**APOC2 – Apolipoprotein C-II, Bos taurus**

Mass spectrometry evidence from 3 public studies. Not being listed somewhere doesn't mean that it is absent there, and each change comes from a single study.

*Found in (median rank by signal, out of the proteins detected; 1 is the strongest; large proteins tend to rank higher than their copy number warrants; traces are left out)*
blood serum; #120 of 400 (1 study)
blood plasma; #110 of 180 (1 study)

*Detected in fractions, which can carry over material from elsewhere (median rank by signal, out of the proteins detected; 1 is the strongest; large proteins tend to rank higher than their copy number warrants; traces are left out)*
blood serum, filter-retained particles; #200 of 1100 (1 study)